# Tc00.1047053511277.170 – ATP-dependent zinc metallopeptidase, putative, Trypanosoma cruzi [Q4E5H7]

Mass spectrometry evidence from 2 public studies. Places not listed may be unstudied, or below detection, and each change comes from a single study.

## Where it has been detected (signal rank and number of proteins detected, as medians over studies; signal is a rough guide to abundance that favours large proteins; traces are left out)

• epimastigotes: #1200 of 7500 (1 study)
• cultured cells: #700 of 1900 (1 study)
• cultured cells: #990 of 1900 (1 study)
• amastigotes: #1600 of 4700 (1 study)
• trypomastigotes: #1400 of 3400 (1 study)